== 26S proteasome non-ATPase regulatory subunit 10 (NP_001264835.1), Gallus gallus ==

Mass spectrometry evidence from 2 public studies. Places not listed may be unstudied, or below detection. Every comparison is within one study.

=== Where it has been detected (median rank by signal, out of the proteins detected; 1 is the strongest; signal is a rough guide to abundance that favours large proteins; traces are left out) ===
* DF-1 cells; no. 1000 of 2800 (1 study)
* DF-1 cells (Gallus gallus with Infectious bursal disease virus); no. 1000 of 2900 (1 study)
* egg tooth; no. 900 of 1400 (1 study)